**TRIM39-RPP21, Ribonuclease P/MRP subunit p21, Homo sapiens**

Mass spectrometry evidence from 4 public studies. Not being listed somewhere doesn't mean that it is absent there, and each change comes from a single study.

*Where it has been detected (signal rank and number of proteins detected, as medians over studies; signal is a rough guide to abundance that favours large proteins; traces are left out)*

• SW1463 cells	no. 4000 of 8600 (1 study)
• HCT116 cells	no. 5300 of 8300 (1 study)
• embryoid bodies	no. 6400 of 9500 (1 study)
• induced pluripotent stem cells	no. 6600 of 9600 (1 study)
• iPSC-derived cardiomyocytes	no. 7600 of 11000 (1 study)